Title: Sulfapyridine

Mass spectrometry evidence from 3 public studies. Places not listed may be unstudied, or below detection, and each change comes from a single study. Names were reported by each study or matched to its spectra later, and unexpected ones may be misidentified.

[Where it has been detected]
- feces (Homo sapiens)	1 study
- river water (microbial community)	1 study

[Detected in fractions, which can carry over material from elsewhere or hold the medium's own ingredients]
- stromatolite barrage pool water, dissolved organic matter (microbial community)	1 study